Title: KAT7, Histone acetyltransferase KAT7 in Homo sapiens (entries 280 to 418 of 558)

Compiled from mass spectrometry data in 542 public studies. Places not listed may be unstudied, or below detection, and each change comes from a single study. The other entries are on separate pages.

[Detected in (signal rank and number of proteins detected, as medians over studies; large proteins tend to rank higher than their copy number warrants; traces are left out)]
- telencephalic organoids [rank 3900 of 5900 (1 study)]
- H441 cells [rank 4500 of 7700 (2 studies, 3700 to 5300)]
- dermal microvascular endothelial cells [rank 4100 of 6500 (1 study)]
- iPSC-derived endothelial cells [rank 4200 of 6700 (1 study)]
- head and neck squamous cell carcinoma tumor [rank 4900 of 9200 (1 study)]
- MCF10A cells [rank 4400 of 7400 (3 studies, 3700 to 5600)]
- H460 cells [rank 4200 of 6500 (1 study)]
- cancer-associated fibroblasts [rank 4200 of 6700 (2 studies, 3900 to 4600)]
- fibroblasts (Homo sapiens with Human betaherpesvirus 5) [rank 4300 of 6900 (1 study)]
- RD cells [rank 4600 of 7700 (2 studies, 3500 to 5600)]
- synovial membrane [rank 4300 of 7000 (1 study)]
- PSN1 cells [rank 4900 of 8900 (1 study)]
- pancreatic tumor [rank 4800 of 8200 (2 studies, 4500 to 5000)]
- GAMG cells [rank 4400 of 7000 (2 studies, 3800 to 5000)]
- hTERT RPE-1 cells [rank 4600 of 7800 (2 studies, 4600 to 4700)]
- iPSC-derived astrocytes (Homo sapiens with JC polyomavirus) [rank 4600 of 7600 (1 study)]
- kidney tubular epithelial cells [rank 5100 of 9200 (1 study)]
- PANC-1 cells [rank 4700 of 7800 (3 studies, 4100 to 5100)]
- GP2d cells [rank 4200 of 6200 (1 study)]
- tumor [rank 4200 of 6200 (1 study)]
- A-498 cells [rank 4600 of 7400 (1 study)]
- bone marrow mesenchymal stem cells [rank 4500 of 7100 (1 study)]
- mesenchymal stem cells [rank 4500 of 6900 (2 studies, 4000 to 5000)]
- Ewing sarcoma cells [rank 4600 of 7300 (1 study)]
- SKOV3-IP1 cells [rank 4300 of 6300 (1 study)]
- U-87 MG cells [rank 4900 of 7900 (2 studies, 4700 to 5100)]
- neural stem cells [rank 5000 of 8400 (2 studies, 3100 to 7000)]
- iPSC-derived microglia [rank 4500 of 6500 (1 study)]
- prostate cancer organoids [rank 4700 of 7100 (1 study)]
- PC-3 cells [rank 5100 of 8300 (2 studies, 5000 to 5200)]
- AsPC-1 cells [rank 4600 of 6700 (1 study)]
- osteoblasts [rank 4800 of 7100 (1 study)]
- LP-1 cells [rank 5100 of 8100 (1 study)]
- IMR-90 cells [rank 4900 of 7500 (1 study)]
- OPM-2 cells [rank 5200 of 8100 (1 study)]
- WM239A cells [rank 4900 of 7200 (1 study)]
- MEG-01 cells [rank 5000 of 7300 (2 studies, 4900 to 5000)]
- iPSC-derived dopaminergic neurons [rank 5500 of 8800 (1 study)]
- fibroblasts (Homo sapiens with Murine respirovirus) [rank 5100 of 7300 (1 study)]
- HUVEC [rank 5600 of 8900 (2 studies, 5400 to 5800)]
- aortic endothelial cells [rank 5600 of 8600 (1 study)]
- lung endothelial cells [rank 5700 of 8500 (1 study)]
- brain endothelial cells [rank 5700 of 8500 (1 study)]
- kidney endothelial cells [rank 5800 of 8500 (1 study)]

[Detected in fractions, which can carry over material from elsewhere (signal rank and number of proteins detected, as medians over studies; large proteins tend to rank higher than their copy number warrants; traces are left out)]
- Huh7 cells, nucleus [rank 600 of 4200 (1 study)]
- HEK293 cells, chromatin [rank 700 of 4500 (1 study)]
- U2OS cells, chromatin [rank 640 of 3600 (2 studies, 600 to 690)]
- HCT116 cells, nucleus [rank 640 of 2500 (2 studies, 500 to 780)]
- HEK293F cells, nucleus [rank 1000 of 5100 (1 study)]
- KBM-7 cells, chromatin [rank 880 of 3200 (1 study)]
- naive pluripotent stem cells, chromatin [rank 1300 of 5600 (1 study)]

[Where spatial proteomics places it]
- nucleus [NCI-H1568 cells, NCI-H1975 cells, NCI-H2009 cells, Flp-In 293 cells, HEK293 cells, iNeurons]
- chromatin [U2OS cells, A549 cells]
- nucleus, including speckles [HCC827 cells, NCI-H322 cells, U251 cells]

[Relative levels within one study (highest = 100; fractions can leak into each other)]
- HCC1419 cells 100, MCF7 cells 83, CAL-51 cells 74, T47D cells 70, down to MDA-MB-157 cells 55
- HCC1599 cells 100, MDA-MB-453 cells 95, HCC2157 cells 75, SUM185PE cells 63, down to MDA-MB-468 cells 52
- embryoid bodies 100, induced pluripotent stem cells 86, foreskin fibroblasts 36
- induced pluripotent stem cells 100, RKO cells 54, HT-29 cells 53
- embryonic stem cells 100, embryoid bodies 86, foreskin fibroblasts 39
- RS4;11 cells 100, ML-2 cells 99, THP-1 cells 95, Kasumi-1 cells 89, down to SD-1 cells 44
- foreskin fibroblasts 100, embryonic stem cells 42, 2102Ep cells 27
- induced pluripotent stem cells 100, iPSC-derived endothelial cells 9, HUVEC 5
- Jurkat cells 100, HEK293T cells 71, SK-N-AS cells 57, CAL-33 cells 47
- HCT116 cells 100, U2OS cells 94, HEK293T cells 90, RPE1 cells 56
- Panc 10.05 cells 100, MIA PaCa-2 cells 90, HPAC cells 70, SW1990 cells 47, down to PANC-1 cells 25
- fractions of neural stem cells: nucleus 100, whole 10, cytosol 4

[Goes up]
- NS1 G184R vs NS1 G184 virus (S103/I106 background), in human A549 cells: 1.5-fold (n=6)
- NS1 G184R vs NS1 G184 virus (F103/M106 background), in human A549 cells: 1.6-fold (n=6)
- NS1 G184R vs NS1 G184 virus (dsRNA-binding mutant, F103/M106 background), in human A549 cells: 1.8-fold (n=6)
- 120 days of differentiation vs undifferentiated stem cells, in human neocortex-derived neuroepithelial stem cell cultures: 2.3-fold (n=2)
- neoplastic parenchyma vs histologically healthy acinar parenchyma, in microdissected parenchymal regions of pancreas from pancreatic ductal adenocarcinoma patients: 2.7-fold (n=9)
- heat shock vs control, in crude chromatin fraction of human HEK293 cells: 1.7-fold (n=3)
- heat shock followed by recovery vs control, in crude chromatin fraction of human HEK293 cells: 1.5-fold (n=3)
- HBO1 overexpression vs empty vector, in human HEK293T cells: 60-fold (n=3)
- chronic heat stress 39 °C for 1 day vs 37 °C, wild type, in human HEK293T cells: 1.7-fold (n=3)
- cPDS vs untreated, in human HEK293T cells: 1.6-fold (n=5)
- MG132 (from 2 h after infection) vs no MG132, in vaccinia virus infection at 12 h, in human HFFF-TERT fibroblasts: 1.4-fold (n=3)
- large cell neuroendocrine carcinoma vs adenocarcinoma, in early-stage non-small cell lung cancer tumours: 1.6-fold (n=10)
- Semliki Forest virus infection vs mock, in human THP-1 cells: 1.7-fold (n=4)

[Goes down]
- PR8 virus with NS1 F103/M106 infection vs mock, in human A549 cells: 1.7-fold (n=6)
- bleomycin (60 ug/mL, 72 h) vs DMSO control, in human A549 lung adenocarcinoma cells: 1.5-fold (n=5)
- EBV infection (2 days) vs uninfected, in primary B cells isolated from human peripheral blood and cultured: 1.4-fold (n=3)
- EBV infection (4 days) vs uninfected, in primary B cells isolated from human peripheral blood and cultured: 1.9-fold (n=3)
- EBV infection (7 days) vs uninfected, in primary B cells isolated from human peripheral blood and cultured: 2.2-fold (n=3)
- EBV infection (14 days) vs uninfected, in primary B cells isolated from human peripheral blood and cultured: 2.5-fold (n=3)
- EBV infection (28 days) vs uninfected, in primary B cells isolated from human peripheral blood and cultured: 2-fold (n=3)
- SARS-CoV-2 infection (24 h) vs mock, in human Calu-3 cells: 1.4-fold (n=3)
- day 70 vs day 0 of differentiation, in human cerebral organoids derived from stem cells: 1.4-fold (n=4)
- day 120 vs day 0 of differentiation, in human cerebral organoids derived from stem cells: 1.6-fold (n=4)
- cortical organoids (IDMA medium) vs undifferentiated iPSCs, in 10-week cortical organoids differentiated from human induced pluripotent stem cells vs human induced pluripotent stem cells (UCLiOO017-A-1 line): 2.5-fold (n=3)
- cortical organoids (BrainPhys medium) vs undifferentiated iPSCs, in 10-week cortical organoids differentiated from human induced pluripotent stem cells vs human induced pluripotent stem cells (UCLiOO017-A-1 line): 2.7-fold (n=3)
- 90 days of differentiation vs undifferentiated stem cells, in human neocortex-derived neuroepithelial stem cell cultures: 2.1-fold (n=3)
- 5 µM DDI199 (48 h) vs untreated, in patient-derived GNS166 glioma stem cells: 7.6-fold (n=3)
- 5 µM FRB44 vs untreated, in patient-derived GNS166 glioma stem cells cultured as adherent neural stem cell cultures: 2.2-fold (n=4)
- 5 µM FRB56 vs untreated, in patient-derived GNS166 glioma stem cells cultured as adherent neural stem cell cultures: 2.1-fold (n=4)
- cysteine-free medium vs complete medium (24 h), in human HEK293T cells: 1.5-fold (n=4)
- 14 days on 3D PDMS scaffolds vs day 0, in CD34-positive hematopoietic stem cells from mobilized peripheral blood of healthy donors, expanded in vitro: 1.6-fold (n=4)
- simvastatin (25 µM, 48 h) vs vehicle control, in human HepG2 cells: quantified only in control (n=3, technical repeats)
- HCMV infection (48 h) vs mock, in ZAP knockout cells, in human HFF-1 foreskin fibroblasts: 1.8-fold (n=4)
- PSTK knockout vs wild type, both treated with BSO, in human HT-1080 cells: 2.2-fold (n=5)
- PHD2 and GSTP1 double knockout vs control, in human HT29 colorectal cancer cells: 1.5-fold (n=3)
- 50 µM mitragynine (24 h) vs DMSO vehicle, in human HT-29 colorectal adenocarcinoma cells: 1.5-fold (n=5)
- replicative senescent vs proliferative, in NP-40-insoluble fraction of human IMR90 lung fibroblasts: 1.5-fold (n=4)
- replicative senescent vs proliferative, both ATP-supplemented, in NP-40-insoluble fraction of human IMR90 lung fibroblasts: 1.6-fold (n=4)
- replicative senescent vs proliferative, in NP-40-soluble fraction of human IMR90 lung fibroblasts: quantified only in Proliferative (n=4)
- Inflachromene (5 days) vs untreated, in proliferative early-passage human IMR90 lung fibroblasts: 1.8-fold (n=3)
- Ngn2-induced neurons (18 days) vs hiPSCs, in human hiPSC-derived Ngn2-induced neurons vs human hiPSCs: 2.1-fold (n=2)
- day 1 vs day 0 of neuronal differentiation, in H9 human embryonic stem cells differentiating into induced neurons by NGN2 induction: 1.4-fold (n=2)
- day 2 vs day 0 of neuronal differentiation, in H9 human embryonic stem cells differentiating into induced neurons by NGN2 induction: 2.3-fold (n=2)
- day 4 vs day 0 of neuronal differentiation, in H9 human embryonic stem cells differentiating into induced neurons by NGN2 induction: 3-fold (n=2)
- day 6 vs day 0 of neuronal differentiation, in H9 human embryonic stem cells differentiating into induced neurons by NGN2 induction: 3.1-fold (n=2); this study has 3 more such comparisons
- day 7 of neuronal induction vs undifferentiated iPSCs, in human iPSC-derived cells carrying doxycycline-inducible NGN2, cultured feeder-free: 1.9-fold (n=3)
- day 14 of neuronal induction vs undifferentiated iPSCs, in human iPSC-derived cells carrying doxycycline-inducible NGN2, cultured feeder-free: 1.7-fold (n=3)
- lesional psoriasis skin vs healthy control skin, in laser-microdissected inner epidermis (excluding stratum corneum) of human skin biopsies: 2.1-fold (n=8)
- day 60 vs day 5 of maturation, wild type, in human iPSC-derived cardiomyocytes: 3-fold (n=3)
- day 60 vs day 5 of maturation, cTnC D65A mutant, in human iPSC-derived cardiomyocytes: 3.8-fold (n=3)
- iPSC-derived endothelial cells (day 21) vs undifferentiated iPSCs, in human iPSC-derived endothelial cells vs human induced pluripotent stem cells: 9.7-fold (n=3)
- day 17 of differentiation vs day 0, in human induced pluripotent stem cells differentiated into keratinocytes in culture: 2.2-fold (n=5)
- day 10 of neuronal differentiation vs undifferentiated iPSCs, in human KOLF2.1J iPSCs differentiated into neurons in culture: 1.6-fold (n=5)
- day 14 of neuronal differentiation vs undifferentiated iPSCs, in human KOLF2.1J iPSCs differentiated into neurons in culture: 2-fold (n=5)
- day 21 of neuronal differentiation vs undifferentiated iPSCs, in human KOLF2.1J iPSCs differentiated into neurons in culture: 2.4-fold (n=5)
- day 28 of neuronal differentiation vs undifferentiated iPSCs, in human KOLF2.1J iPSCs differentiated into neurons in culture: 3.8-fold (n=5)
- day 4 of differentiation vs day 0 iPSCs, in human Ff-I01 iPSCs differentiated into hepatocyte-like cells in 2D culture: 1.4-fold (n=2)
- day 13 of differentiation vs day 0 iPSCs, in human Ff-I01 iPSCs differentiated into hepatocyte-like cells in 2D culture: 1.8-fold (n=3)
- day 17 of differentiation vs day 0 iPSCs, in human Ff-I01 iPSCs differentiated into hepatocyte-like cells in 2D culture: 2.2-fold (n=2)
- day 21 of differentiation vs day 0 iPSCs, in human Ff-I01 iPSCs differentiated into hepatocyte-like cells in 2D culture: 2.9-fold (n=3)
- basal-out suspension culture vs Matrigel culture, both in differentiation medium for 6 days, in human jejunal enteroids derived from adult stem cells: 2-fold (n=4)
- hypoxia (1% O2, 48 h) vs normoxia at day 20, in iPSC-derived kidney organoids at day 20 of differentiation: 1.7-fold (n=4)
- differentiation day 4 (96 h) vs proliferating myoblasts (day -1), in immortalized human KM155C25 skeletal muscle satellite cells: 1.3-fold (n=3)
- 10 nM R1881 vs ethanol vehicle, in human LNCaP cells grown in charcoal-stripped serum medium: 1.6-fold (n=3)
- palbociclib (7 days) vs DMSO, in serum-containing medium, in human MDA-MB-231 breast cancer cells: 2.8-fold (n=2)
- palbociclib (7 days) vs DMSO, serum-free medium for the last 24 h, in human MDA-MB-231 breast cancer cells: 2.4-fold (n=3)
- WEHI-092 (6 h) vs DMSO, in human MDA-MB-231 breast cancer cells: 1.6-fold (n=5)
- IGF1 supplementation vs none, day 8 of differentiation, in primary human myotubes differentiated in culture from skeletal muscle myoblasts in serum-free medium: 2.2-fold (n=4)
- RMC-7977 (168 h) vs DMSO, in human PANC-1 pancreatic cancer cells: 1.5-fold (n=3)
- β-boswellic acid (50 µM, 48 h) vs untreated, in human PC-3 prostate cancer cells: 1.8-fold (n=3)
- day 18 vs day 0 of neuronal induction, 2D culture, in human ReNcell neural stem cells differentiated into neurons: 1.5-fold (n=2)
- rosiglitazone vs DMSO (8 days), in in vitro differentiated human SGBS adipocytes: 1.5-fold (n=3)
- differentiation for 10 days vs undifferentiated, wild type, in human SH-SY5Y neuroblastoma cells: 2.2-fold (n=3)